Title: BT_0170 Putative conserved membrane protein in Bacteroides thetaiotaomicron

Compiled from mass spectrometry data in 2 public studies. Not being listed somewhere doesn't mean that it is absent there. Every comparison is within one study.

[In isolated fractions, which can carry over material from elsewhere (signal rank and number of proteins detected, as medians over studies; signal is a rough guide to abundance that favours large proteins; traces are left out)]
cultured cells, membranes [rank 910 of 3200 (1 study)]

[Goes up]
Bacteroides thetaiotaomicron VPI-5482 cultures in minimal medium; egg-white protein vs glucose as sole carbon source: quantified only in Egg white (n=3)
Bacteroides thetaiotaomicron VPI-5482 cultures in minimal medium; soy protein vs glucose as sole carbon source: quantified only in Soy protein (n=3)